## Heart metabolites in middle-aged versus young male C57BL/6N mice

This page compares hearts of male C57BL/6N mice aged 15 to 20 months with those of mice younger than 15 months. The data come from a cross-sectional aging study, in which hearts were collected after perfusion, extracted, derivatized, and profiled by gas chromatography with time-of-flight mass spectrometry.

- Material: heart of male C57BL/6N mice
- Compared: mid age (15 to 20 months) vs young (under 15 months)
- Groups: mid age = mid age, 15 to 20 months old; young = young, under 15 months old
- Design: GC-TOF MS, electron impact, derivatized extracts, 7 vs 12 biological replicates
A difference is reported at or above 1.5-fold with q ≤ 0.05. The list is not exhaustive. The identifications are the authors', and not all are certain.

Of 173 compounds compared, none was higher and 1 lower in “mid age” than in “young”.

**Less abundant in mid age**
- Citric acid  2.1×, 7/7 agree, q=0.01

Citric acid, a citric acid cycle intermediate, passed the test and is lower in the middle-aged hearts. The young group spans ages up to 15 months, so the age contrast with the middle-aged group is modest.